== Glycine max LOC100794235, Methanethiol oxidase ==

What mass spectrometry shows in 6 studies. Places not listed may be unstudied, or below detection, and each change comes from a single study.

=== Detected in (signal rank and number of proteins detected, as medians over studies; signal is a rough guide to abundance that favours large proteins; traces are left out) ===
* radicle [no. 180 of 3100 (1 study)]
* root [no. 240 of 5500 (1 study)]
* alternative protein food [no. 240 of 4300 (1 study)]
* miso (microbial community with Glycine max) [no. 150 of 1200 (1 study)]
* tofu [no. 220 of 1300 (1 study)]
* leaf [no. 1100 of 4500 (2 studies, 790 to 1500)]